## Argininosuccinate synthase (argG), Rhizobium favelukesii

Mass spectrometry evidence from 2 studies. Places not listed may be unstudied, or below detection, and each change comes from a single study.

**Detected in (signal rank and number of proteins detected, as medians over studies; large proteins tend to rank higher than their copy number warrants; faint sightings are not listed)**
• cultured cells [#310 of 3300 (1 study)]

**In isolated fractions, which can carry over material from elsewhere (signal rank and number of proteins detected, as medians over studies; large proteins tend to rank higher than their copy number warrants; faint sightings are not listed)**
• cultured cells, cytosol [#110 of 1800 (1 study)]
• cultured cells, membranes [#140 of 2800 (1 study)]
• cultured cells, culture medium [#300 of 1000 (1 study)]